Title: Rattus norvegicus Dnah8 – Dynein, axonemal, heavy chain 8 [F1MAM6]

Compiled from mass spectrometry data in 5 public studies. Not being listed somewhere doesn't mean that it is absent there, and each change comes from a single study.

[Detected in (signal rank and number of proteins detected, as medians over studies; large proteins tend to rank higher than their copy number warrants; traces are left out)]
- spermatids | #340 of 4200 (1 study)
- spermatocytes | #540 of 4300 (1 study)
- urine | #900 of 1900 (1 study)
- testis | #1700 of 5600 (1 study)
- kidney | #2100 of 5100 (1 study)
- medial amygdala | #3100 of 4500 (1 study)

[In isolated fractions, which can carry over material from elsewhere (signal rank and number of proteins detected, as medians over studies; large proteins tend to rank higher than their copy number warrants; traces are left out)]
- primary hepatocytes, culture medium | #65 of 720 (1 study)

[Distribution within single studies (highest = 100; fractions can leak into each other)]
- testis 100, kidney 76, skeletal muscle 30

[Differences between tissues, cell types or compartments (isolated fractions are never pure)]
- Rattus norvegicus | lung vs kidney | quantified only in kidney (n=4)
- Rattus norvegicus | leg muscle vs kidney | 2.4-fold lower (n=4)